== MMP1586, Conserved hypothetical archaeal protein in Methanococcus maripaludis ==

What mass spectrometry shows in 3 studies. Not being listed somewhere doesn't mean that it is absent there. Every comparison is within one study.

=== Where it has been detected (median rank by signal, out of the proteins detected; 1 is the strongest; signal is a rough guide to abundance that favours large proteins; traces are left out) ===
• cultured cells (Methanococcus maripaludis with Desulfovibrio vulgaris) — #330 of 3000 (1 study)
• cultured cells — #290 of 730 (3 studies, 150 to 330)

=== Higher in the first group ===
• HR2 coculture sample 1000 vs ancestral coculture [syntrophic coculture of Methanococcus maripaludis and Desulfovibrio vulgaris]: 2.2x (n=5)